== T-complex protein 11 homolog (Tcp11), Rattus norvegicus ==

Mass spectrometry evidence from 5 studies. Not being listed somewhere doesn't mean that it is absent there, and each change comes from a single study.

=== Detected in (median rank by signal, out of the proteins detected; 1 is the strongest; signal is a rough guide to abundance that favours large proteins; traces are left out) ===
spermatids | no. 160 of 4200 (1 study)
testis | no. 220 of 3000 (4 studies, 130 to 310)
spermatocytes | no. 300 of 4300 (1 study)
Sertoli cells | no. 1400 of 4400 (1 study)

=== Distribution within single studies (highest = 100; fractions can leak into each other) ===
testis 100

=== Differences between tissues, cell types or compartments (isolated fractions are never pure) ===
testis vs liver, both fresh frozen [Rattus norvegicus]: quantified only in testis frozen (n=4)
testis vs kidney [Rattus norvegicus]: quantified only in testis (n=4)